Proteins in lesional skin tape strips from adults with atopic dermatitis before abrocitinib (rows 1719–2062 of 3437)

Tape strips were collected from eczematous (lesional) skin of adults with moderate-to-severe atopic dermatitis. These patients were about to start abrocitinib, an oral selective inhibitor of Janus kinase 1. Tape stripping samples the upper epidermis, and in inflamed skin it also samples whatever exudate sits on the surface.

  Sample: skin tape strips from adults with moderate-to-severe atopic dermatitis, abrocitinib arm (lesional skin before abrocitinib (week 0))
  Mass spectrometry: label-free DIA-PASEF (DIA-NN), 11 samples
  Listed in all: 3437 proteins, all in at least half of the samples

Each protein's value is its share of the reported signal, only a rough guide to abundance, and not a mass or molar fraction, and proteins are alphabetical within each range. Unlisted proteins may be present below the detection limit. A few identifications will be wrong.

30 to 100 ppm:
  Alanine--tRNA ligase, cytoplasmic (AARS1) [P49588]
  ATP-binding cassette sub-family F member 3 (ABCF3) [Q9NUQ8]
  BRISC complex subunit Abraxas 2 (ABRAXAS2) [Q15018]
  3-ketoacyl-CoA thiolase, peroxisomal (ACAA1) [P09110]
  Isobutyryl-CoA dehydrogenase, mitochondrial (ACAD8) [Q9UKU7]
  Complex I assembly factor ACAD9, mitochondrial (ACAD9) [Q9H845]
  Medium-chain specific acyl-CoA dehydrogenase, mitochondrial (ACADM) [P11310]
  Arf-GAP with coiled-coil, ANK repeat and PH domain-containing protein 2 (ACAP2) [Q15057]
  Acetyl-CoA acetyltransferase, mitochondrial (ACAT1) [P24752]
  Cytoplasmic aconitate hydratase (ACO1) [P21399]
  Peroxisomal acyl-coenzyme A oxidase 3 (ACOX3) [O15254]
  Proteasomal ubiquitin receptor ADRM1 (ADRM1) [Q16186]
  Adenylosuccinate synthetase isozyme 2 (ADSS2) [P30520]
  Afadin (AFDN) [P55196]
  AH receptor-interacting protein (AIP) [O00170]
  Aldehyde dehydrogenase 1A1 (ALDH1A1) [P00352]
  N-acetylglucosamine-6-phosphate deacetylase (AMDHD2) [Q9Y303]
  Ankyrin repeat domain-containing protein 35 (ANKRD35) [Q8N283]
  Aminopeptidase N (ANPEP) [P15144]
  AP-3 complex subunit mu-1 (AP3M1) [Q9Y2T2]
  Apoptosis inhibitor 5 (API5) [Q9BZZ5]
  Serine/threonine-protein kinase A-Raf (ARAF) [P10398]
  Rho GTPase-activating protein 17 (ARHGAP17) [Q68EM7]
  Rho guanine nucleotide exchange factor 37 (ARHGEF37) [A1IGU5]
  Activating signal cointegrator 1 complex subunit 3 (ASCC3) [Q8N3C0]
  Argininosuccinate lyase (ASL) [P04424]
  Aspartyl/asparaginyl beta-hydroxylase (ASPH) [Q12797]
  ATPase family AAA domain-containing protein 3A (ATAD3A) [Q9NVI7]
  Autophagy-related protein 2 homolog A (ATG2A) [Q2TAZ0]
  Endoplasmic reticulum transmembrane helix translocase (ATP13A1) [Q9HD20]
  Plasma membrane calcium-transporting ATPase 4 (ATP2B4) [P23634]
  Attractin (ATRN) [O75882]
  Ataxin-10 (ATXN10) [Q9UBB4]
  BICD family-like cargo adapter 2 (BICDL2) [A1A5D9]
  Basigin (BSG) [P35613]
  Complement C1r subcomponent (C1R) [P00736]
  C4b-binding protein beta chain (C4BPB) [P20851]
  Multifunctional protein CAD (CAD) [P27708]
  Calcium-binding and coiled-coil domain-containing protein 1 (CALCOCO1) [Q9P1Z2]
  Calpastatin (CAST) [P20810]
  Coiled-coil domain-containing protein 6 (CCDC6) [Q16204]
  C-C motif chemokine 22 (CCL22) [O00626]
  Serine/threonine-protein kinase MRCK beta (CDC42BPB) [Q9Y5S2]
  Cadherin-5 (CDH5) [P33151]
  Carboxylesterase 4A (CES4A) [Q5XG92]
  Charged multivesicular body protein 1b (CHMP1B) [Q7LBR1]
  Charged multivesicular body protein 4b (CHMP4B) [Q9H444]
  Calcineurin B homologous protein 1 (CHP1) [Q99653]
  CDGSH iron-sulfur domain-containing protein 1 (CISD1) [Q9NZ45]
  Collagen alpha-1(IV) chain (COL4A1) [P02462]
  Procollagen galactosyltransferase 1 (COLGALT1) [Q8NBJ5]
  COMM domain-containing protein 5 (COMMD5) [Q9GZQ3]
  Coatomer subunit epsilon (COPE) [O14579]
  COP9 signalosome complex subunit 2 (COPS2) [P61201]
  COP9 signalosome complex subunit 4 (COPS4) [Q9BT78]
  COP9 signalosome complex subunit 8 (COPS8) [Q99627]
  Carboxypeptidase B2 (CPB2) [Q96IY4]
  Carboxypeptidase N subunit 2 (CPN2) [P22792]
  Serine/threonine-protein phosphatase CPPED1 (CPPED1) [Q9BRF8]
  Adapter molecule crk (CRK) [P46108]
  Casein kinase II subunit alpha (CSNK2A1) [P68400]
  Casein kinase II subunit alpha' (CSNK2A2) [P19784]
  Cullin-1 (CUL1) [Q13616]
  Cullin-2 (CUL2) [Q13617]
  Cytochrome b5 type B (CYB5B) [O43169]
  Cytochrome c1, heme protein, mitochondrial (CYC1) [P08574]
  Cytochrome P450 4F12 (CYP4F12) [Q9HCS2]
  Cytochrome P450 4F3 (CYP4F3) [Q08477]
  Disheveled-associated activator of morphogenesis 1 (DAAM1) [Q9Y4D1]
  Dynactin subunit 4 (DCTN4) [Q9UJW0]
  Putative hydrolase DDAH2 (DDAH2) [O95865]
  DNA damage-binding protein 2 (DDB2) [Q92466]
  Nucleolar RNA helicase 2 (DDX21) [Q9NR30]
  Probable ATP-dependent RNA helicase DDX46 (DDX46) [Q7L014]
  Probable ATP-dependent RNA helicase DDX60 (DDX60) [Q8IY21]
  Dehydrogenase/reductase SDR family member 7 (DHRS7) [Q9Y394]
  Dihydrolipoyllysine-residue acetyltransferase component of pyruvate dehydrogenase complex, mitochondrial (DLAT) [P10515]
  DnaJ homolog subfamily A member 1 (DNAJA1) [P31689]
  DnaJ homolog subfamily A member 4 (DNAJA4) [Q8WW22]
  DnaJ homolog subfamily B member 11 (DNAJB11) [Q9UBS4]
  DnaJ homolog subfamily C member 7 (DNAJC7) [Q99615]
  Desmocollin-2 (DSC2) [Q02487]
  Dual specificity protein phosphatase 14 (DUSP14) [O95147]
  Cytoplasmic dynein 1 intermediate chain 2 (DYNC1I2) [Q13409]
  Ethylmalonyl-CoA decarboxylase (ECHDC1) [Q9NTX5]
  Proteasome adapter and scaffold protein ECM29 (ECPAS) [Q5VYK3]
  Translation initiation factor eIF2B subunit alpha (EIF2B1) [Q14232]
  Translation initiation factor eIF2B subunit epsilon (EIF2B5) [Q13144]
  Eukaryotic initiation factor 4A-II (EIF4A2) [Q14240]
  Eukaryotic translation initiation factor 5 (EIF5) [P55010]
  Very long chain fatty acid elongase 4 (ELOVL4) [Q9GZR5]
  ER membrane protein complex subunit 2 (EMC2) [Q15006]
  Epoxide hydrolase 1 (EPHX1) [P07099]
  Bifunctional epoxide hydrolase 2 (EPHX2) [P34913]
  Electron transfer flavoprotein subunit alpha, mitochondrial (ETFA) [P13804]
  Exocyst complex component 3 (EXOC3) [O60645]
  Exosome complex component RRP4 (EXOSC2) [Q13868]
  Coagulation factor X (F10) [P00742]
  Coagulation factor XII (F12) [P00748]
  Coagulation factor XIII B chain (F13B) [P05160]
  Constitutive coactivator of PPAR-gamma-like protein 1 (FAM120A) [Q9NZB2]
  Protein FAM135A (FAM135A) [Q9P2D6]
  Protein FAM83B (FAM83B) [Q5T0W9]
  F-box only protein 6 (FBXO6) [Q9NRD1]
  IgGFc-binding protein (FCGBP) [Q9Y6R7]
  Fermitin family homolog 1 (FERMT1) [Q9BQL6]
  Fetuin-B (FETUB) [Q9UGM5]
  Four and a half LIM domains protein 2 (FHL2) [Q14192]
  Peptidyl-prolyl cis-trans isomerase FKBP3 (FKBP3) [Q00688]
  Protein flightless-1 homolog (FLII) [Q13045]
  Protein farnesyltransferase/geranylgeranyltransferase type-1 subunit alpha (FNTA) [P49354]
  Gamma-aminobutyric acid receptor-associated protein-like 2 (GABARAPL2) [P60520]
  Galactocerebrosidase (GALC) [P54803]
  Glutamine--fructose-6-phosphate aminotransferase [isomerizing] 1 (GFPT1) [Q06210]
  Geranylgeranyl pyrophosphate synthase (GGPS1) [O95749]
  Cytokine-like nuclear factor N-PAC (GLYR1) [Q49A26]
  Glucosamine-6-phosphate deaminase 2 (GNPDA2) [Q8TDQ7]
  Golgin subfamily A member 2 (GOLGA2) [Q08379]
  Golgin subfamily A member 7 (GOLGA7) [Q7Z5G4]
  Golgi reassembly-stacking protein 2 (GORASP2) [Q9H8Y8]
  Glypican-1 (GPC1) [P35052]
  COP9 signalosome complex subunit 1 (GPS1) [Q13098]
  Growth factor receptor-bound protein 2 (GRB2) [P62993]
  Protein deacetylase HDAC6 (HDAC6) [Q9UBN7]
  3'-5' exoribonuclease HELZ2 (HELZ2) [Q9BYK8]
  Adenosine 5'-monophosphoramidase HINT1 (HINT1) [P49773]
  Adenosine 5'-monophosphoramidase HINT3 (HINT3) [Q9NQE9]
  High mobility group protein B3 (HMGB3) [O15347]
  Protein Hook homolog 1 (HOOK1) [Q9UJC3]
  Hippocalcin-like protein 1 (HPCAL1) [P37235]
  (3R)-3-hydroxyacyl-CoA dehydrogenase (HSD17B8) [Q92506]
  Hydroxysteroid dehydrogenase-like protein 2 (HSDL2) [Q6YN16]
  Putative hydroxypyruvate isomerase (HYI) [Q5T013]
  Isoleucine--tRNA ligase, mitochondrial (IARS2) [Q9NSE4]
  Iduronate 2-sulfatase (IDS) [P22304]
  Immunoglobulin kappa variable 1-17 (IGKV1-17) [P01599]
  Interferon regulatory factor 6 (IRF6) [O14896]
  Integrin beta-4 (ITGB4) [P16144]
  Inter-alpha-trypsin inhibitor heavy chain H3 (ITIH3) [Q06033]
  Transcription factor JunB (JUNB) [P17275]
  BTB/POZ domain-containing protein KCTD11 (KCTD11) [Q693B1]
  3-ketodihydrosphingosine reductase (KDSR) [Q06136]
  Kelch-like ECH-associated protein 1 (KEAP1) [Q14145]
  Kinesin-like protein KIF1B (KIF1B) [O60333]
  Kinesin-like protein KIFC3 (KIFC3) [Q9BVG8]
  Kinesin light chain 1 (KLC1) [Q07866]
  Kallikrein-13 (KLK13) [Q9UKR3]
  Kallikrein-14 (KLK14) [Q9P0G3]
  Keratin, type I cytoskeletal 13 (KRT13) [P13646]
  Ragulator complex protein LAMTOR1 (LAMTOR1) [Q6IAA8]
  La-related protein 1 (LARP1) [Q6PKG0]
  La-related protein 7 (LARP7) [Q4G0J3]
  Lysocardiolipin acyltransferase 1 (LCLAT1) [Q6UWP7]
  Mitochondrial proton/calcium exchanger protein (LETM1) [O95202]
  Galectin-1 (LGALS1) [P09382]
  Galectin-8 (LGALS8) [O00214]
  LLGL scribble cell polarity complex component 2 (LLGL2) [Q6P1M3]
  Endoplasmic reticulum junction formation protein lunapark (LNPK) [Q9C0E8]
  E3 ubiquitin-protein ligase LNX (LNX1) [Q8TBB1]
  Lon protease homolog, mitochondrial (LONP1) [P36776]
  Leucine-rich PPR motif-containing protein, mitochondrial (LRPPRC) [P42704]
  U6 snRNA-associated Sm-like protein LSm2 (LSM2) [Q9Y333]
  U6 snRNA-associated Sm-like protein LSm4 (LSM4) [Q9Y4Z0]
  U6 snRNA-associated Sm-like protein LSm7 (LSM7) [Q9UK45]
  Lymphocyte antigen 6D (LY6D) [Q14210]
  Lysophospholipase-like protein 1 (LYPLAL1) [Q5VWZ2]
  Microtubule-associated protein 2 (MAP2) [P11137]
  Dual specificity mitogen-activated protein kinase kinase 2 (MAP2K2) [P36507]
  Dual specificity mitogen-activated protein kinase kinase 4 (MAP2K4) [P45985]
  Mitogen-activated protein kinase 3 (MAPK3) [P27361]
  Membrane-bound glycerophospholipid O-acyltransferase 2 (MBOAT2) [Q6ZWT7]
  Membrane-bound acylglycerophosphatidylinositol O-acyltransferase MBOAT7 (MBOAT7) [Q96N66]
  Malectin (MLEC) [Q14165]
  Matrilysin (MMP7) [P09237]
  Mannosyl-oligosaccharide glucosidase (MOGS) [Q13724]
  Myelin protein zero-like protein 3 (MPZL3) [Q6UWV2]
  Mitochondrial carrier homolog 2 (MTCH2) [Q9Y6C9]
  Myeloid-associated differentiation marker (MYADM) [Q96S97]
  Unconventional myosin-Ib (MYO1B) [O43795]
  Unconventional myosin-Vb (MYO5B) [Q9ULV0]
  Myoferlin (MYOF) [Q9NZM1]
  Glutamine-dependent NAD(+) synthetase (NADSYN1) [Q6IA69]
  Neurobeachin-like protein 2 (NBEAL2) [Q6ZNJ1]
  SH2/SH3 adapter protein NCK1 (NCK1) [P16333]
  NADH dehydrogenase [ubiquinone] 1 alpha subcomplex subunit 10, mitochondrial (NDUFA10) [O95299]
  NADH dehydrogenase [ubiquinone] 1 beta subcomplex subunit 3 (NDUFB3) [O43676]
  NADH dehydrogenase [ubiquinone] iron-sulfur protein 7, mitochondrial (NDUFS7) [O75251]
  NIF3-like protein 1 (NIF3L1) [Q9GZT8]
  Magnesium transporter NIPA4 (NIPAL4) [Q0D2K0]
  NACHT, LRR and PYD domains-containing protein 2 (NLRP2) [Q9NX02]
  NAD(P) transhydrogenase, mitochondrial (NNT) [Q13423]
  BOS complex subunit NOMO3 (NOMO3/NOMO1/NOMO2) [P69849]
  Nucleolar protein 56 (NOP56) [O00567]
  Probable aminopeptidase NPEPL1 (NPEPL1) [Q8NDH3]
  Ribosyldihydronicotinamide dehydrogenase [quinone] (NQO2) [P16083]
  Cleavage and polyadenylation specificity factor subunit 5 (NUDT21) [O43809]
  Nuclear pore complex protein Nup205 (NUP205) [Q92621]
  Occludin (OCLN) [Q16625]
  Osteoclast-stimulating factor 1 (OSTF1) [Q92882]
  Ubiquitin thioesterase OTUB2 (OTUB2) [Q96DC9]
  Succinyl-CoA:3-ketoacid coenzyme A transferase 1, mitochondrial (OXCT1) [P55809]
  Protein-arginine deiminase type-4 (PADI4) [Q9UM07]
  Polyadenylate-binding protein-interacting protein 1 (PAIP1) [Q9H074]
  Bifunctional 3'-phosphoadenosine 5'-phosphosulfate synthase 1 (PAPSS1) [O43252]
  Pyridoxal-dependent decarboxylase domain-containing protein 1 (PDXDC1) [Q6P996]
  Peflin (PEF1) [Q9UBV8]
  Prefoldin subunit 1 (PFDN1) [O60925]
  Prefoldin subunit 5 (PFDN5) [Q99471]
  Prefoldin subunit 6 (PFDN6) [O15212]
  Serine/threonine-protein phosphatase PGAM5, mitochondrial (PGAM5) [Q96HS1]
  Peptidoglycan recognition protein 4 (PGLYRP4) [Q96LB8]
  Phosphatidylinositol 4-kinase alpha (PI4KA) [P42356]
  Phospholipase B1, membrane-associated (PLB1) [Q6P1J6]
  Pleckstrin homology domain-containing family F member 1 (PLEKHF1) [Q96S99]
  Serine/threonine-protein kinase PLK3 (PLK3) [Q9H4B4]
  Phospholipid scramblase 3 (PLSCR3) [Q9NRY6]
  Protein PML (PML) [P29590]
  Calcium-independent phospholipase A2-gamma (PNPLA8) [Q9NP80]
  Peptidyl-prolyl cis-trans isomerase H (PPIH) [O43447]
  Protein phosphatase 1 regulatory subunit 12A (PPP1R12A) [O14974]
  Serine/threonine-protein phosphatase 2A 56 kDa regulatory subunit alpha isoform (PPP2R5A) [Q15172]
  Serine/threonine-protein phosphatase 4 regulatory subunit 1 (PPP4R1) [Q8TF05]
  Serine/threonine-protein phosphatase 5 (PPP5C) [P53041]
  cAMP-dependent protein kinase type I-alpha regulatory subunit (PRKAR1A) [P10644]
  Protein arginine N-methyltransferase 1 (PRMT1) [Q99873]
  Pre-mRNA-processing factor 6 (PRPF6) [O94906]
  Proteasome inhibitor PI31 subunit (PSMF1) [Q92530]
  Paraspeckle component 1 (PSPC1) [Q8WXF1]
  Prostaglandin reductase 1 (PTGR1) [Q14914]
  Tyrosine-protein phosphatase non-receptor type 1 (PTPN1) [P18031]
  Tyrosine-protein phosphatase non-receptor type 6 (PTPN6) [P29350]
  Queuine tRNA-ribosyltransferase catalytic subunit 1 (QTRT1) [Q9BXR0]
  Ras-related protein Rab-13 (RAB13) [P51153]
  Ras-related protein Rab-24 (RAB24) [Q969Q5]
  Rab3 GTPase-activating protein non-catalytic subunit (RAB3GAP2) [Q9H2M9]
  Ras-related protein Rab-4A (RAB4A) [P20338]
  Ras-related protein Rab-5B (RAB5B) [P61020]
  Ras-related protein Rab-8B (RAB8B) [Q92930]
  Geranylgeranyl transferase type-2 subunit alpha (RABGGTA) [Q92696]
  E3 SUMO-protein ligase RanBP2 (RANBP2) [P49792]
  RNA-binding protein 4B (RBM4B/RBM4) [Q9BQ04]
  RNA-binding protein 8A (RBM8A) [Q9Y5S9]
  RNA-binding motif, single-stranded-interacting protein 1 (RBMS1) [P29558]
  Regulator of chromosome condensation (RCC1) [P18754]
  ATP-dependent DNA helicase Q1 (RECQL) [P46063]
  All-trans-retinol 13,14-reductase (RETSAT) [Q6NUM9]
  RNA ligase 1 (RLIG1) [Q8N999]
  E3 ubiquitin-protein ligase RNF170 (RNF170) [Q96K19]
  Protein XRP2 (RP2) [O75695]
  Replication protein A 70 kDa DNA-binding subunit (RPA1) [P27694]
  Replication protein A 32 kDa subunit (RPA2) [P15927]
  Large ribosomal subunit protein eL28 (RPL28) [P46779]
  Large ribosomal subunit protein eL29 (RPL29) [P47914]
  Large ribosomal subunit protein eL38 (RPL38) [P63173]
  Small ribosomal subunit protein eS26 (RPS26) [P62854]
  Ras-related GTP-binding protein A (RRAGA) [Q7L523]
  Ras-related GTP-binding protein C (RRAGC) [Q9HB90]
  Ras-related protein R-Ras (RRAS) [P10301]
  Reticulon-4 (RTN4) [Q9NQC3]
  RNA transcription, translation and transport factor protein (RTRAF) [Q9Y224]
  Scaffold attachment factor B1 (SAFB) [Q15424]
  Sorting and assembly machinery component 50 homolog (SAMM50) [Q9Y512]
  Small COPII coat GTPase SAR1B (SAR1B) [Q9Y6B6]
  Specifically androgen-regulated gene protein (SARG) [Q9BW04]
  SAP domain-containing ribonucleoprotein (SARNP) [P82979]
  Spliceosome associated factor 3, U4/U6 recycling protein (SART3) [Q15020]
  Succinate dehydrogenase [ubiquinone] iron-sulfur subunit, mitochondrial (SDHB) [P21912]
  Signal peptidase complex catalytic subunit SEC11C (SEC11C) [Q9BY50]
  Vesicle-trafficking protein SEC22b (SEC22B) [O75396]
  SEC23-interacting protein (SEC23IP) [Q9Y6Y8]
  Selenide, water dikinase 1 (SEPHS1) [P49903]
  Septin-10 (SEPTIN10) [Q9P0V9]
  Serpin B9 (SERPINB9) [P50453]
  Serine hydroxymethyltransferase, mitochondrial (SHMT2) [P34897]
  Tricarboxylate transport protein, mitochondrial (SLC25A1) [P53007]
  Mitochondrial adenyl nucleotide antiporter SLC25A24 (SLC25A24) [Q6NUK1]
  Zinc transporter 7 (SLC30A7) [Q8NEW0]
  Solute carrier family 49 member 4 (SLC49A4) [Q96SL1]
  STE20-like serine/threonine-protein kinase (SLK) [Q9H2G2]
  SWI/SNF complex subunit SMARCC2 (SMARCC2) [Q8TAQ2]
  Cyclic GMP-AMP phosphodiesterase SMPDL3A (SMPDL3A) [Q92484]
  WD40 repeat-containing protein SMU1 (SMU1) [Q2TAY7]
  U5 small nuclear ribonucleoprotein 40 kDa protein (SNRNP40) [Q96DI7]
  U2 small nuclear ribonucleoprotein A' (SNRPA1) [P09661]
  C-Jun-amino-terminal kinase-interacting protein 4 (SPAG9) [O60271]
  Spectrin beta chain, non-erythrocytic 1 (SPTBN1) [Q01082]
  Squalene monooxygenase (SQLE) [Q14534]
  Proto-oncogene tyrosine-protein kinase Src (SRC) [P12931]
  Signal recognition particle 19 kDa protein (SRP19) [P09132]
  Signal recognition particle subunit SRP72 (SRP72) [O76094]
  SRSF protein kinase 1 (SRPK1) [Q96SB4]
  Signal recognition particle receptor subunit beta (SRPRB) [Q9Y5M8]
  Serine/arginine-rich splicing factor 9 (SRSF9) [Q13242]
  Lupus La protein (SSB) [P05455]
  Signal transducing adapter molecule 1 (STAM) [Q92783]
  Signal transducer and activator of transcription 5A (STAT5A) [P42229]
  Serine/threonine-protein kinase 38 (STK38) [Q15208]
  Striatin-3 (STRN3) [Q13033]
  Syntaxin-7 (STX7) [O15400]
  Syntaxin-binding protein 2 (STXBP2) [Q15833]
  Syntaxin-binding protein 5 (STXBP5) [Q5T5C0]
  Inactive C-alpha-formylglycine-generating enzyme 2 (SUMF2) [Q8NBJ7]
  SUN domain-containing protein 1 (SUN1) [O94901]
  FACT complex subunit SPT16 (SUPT16H) [Q9Y5B9]
  Synaptotagmin-like protein 1 (SYTL1) [Q8IYJ3]
  Serine/threonine-protein kinase TAO3 (TAOK3) [Q9H2K8]
  Deoxyribonuclease TATDN1 (TATDN1) [Q6P1N9]
  F-box-like/WD repeat-containing protein TBL1X (TBL1X) [O60907]
  TRPM8 channel-associated factor 2 (TCAF2) [A6NFQ2]
  Thimet oligopeptidase (THOP1) [P52888]
  Thyroid hormone receptor-associated protein 3 (THRAP3) [Q9Y2W1]
  Ubiquitin domain-containing protein TINCR (TINCR) [A0A2R8Y7D0]
  Transducin-like enhancer protein 3 (TLE3) [Q04726]
  Transmembrane emp24 domain-containing protein 4 (TMED4) [Q7Z7H5]
  Cell cycle control protein 50A (TMEM30A) [Q9NV96]
  Thioredoxin-related transmembrane protein 4 (TMX4) [Q9H1E5]
  Tenascin (TNC) [P24821]
  Transportin-1 (TNPO1) [Q92973]
  Transportin-2 (TNPO2) [O14787]
  Mitochondrial import receptor subunit TOM40 homolog (TOMM40) [O96008]
  Mitochondrial import receptor subunit TOM70 (TOMM70) [O94826]
  Torsin-1B (TOR1B) [O14657]
  Tumor necrosis factor receptor type 1-associated DEATH domain protein (TRADD) [Q15628]
  Tetratricopeptide repeat protein 1 (TTC1) [Q99614]
  Tetratricopeptide repeat protein 39C (TTC39C) [Q8N584]
  Thioredoxin-like protein 4A (TXNL4A) [P83876]
  Thioredoxin reductase 1, cytoplasmic (TXNRD1) [Q16881]
  Ubiquitin-conjugating enzyme E2 R2 (UBE2R2) [Q712K3]
  Ubiquitin-conjugating enzyme E2 variant 2 (UBE2V2) [Q15819]
  Ceramide glucosyltransferase (UGCG) [Q16739]
  Uridine 5'-monophosphate synthase (UMPS) [P11172]
  Cytochrome b-c1 complex subunit 7 (UQCRB) [P14927]
  Ubiquitin carboxyl-terminal hydrolase 34 (USP34) [Q70CQ2]
  Vacuolar protein-sorting-associated protein 25 (VPS25) [Q9BRG1]
  Vacuolar protein sorting-associated protein 33A (VPS33A) [Q96AX1]
  Vacuolar protein sorting-associated protein 33B (VPS33B) [Q9H267]
  Vacuolar protein sorting-associated protein 4A (VPS4A) [Q9UN37]
  Actin-binding protein WASF2 (WASF2) [Q9Y6W5]
  WD repeat-containing protein 13 (WDR13) [Q9H1Z4]
  WD repeat-containing protein 36 (WDR36) [Q8NI36]
  Xaa-Pro aminopeptidase 1 (XPNPEP1) [Q9NQW7]
  Exportin-T (XPOT) [O43592]
  Synaptobrevin homolog YKT6 (YKT6) [O15498]
  Zinc finger CCCH-type antiviral protein 1 (ZC3HAV1) [Q7Z2W4]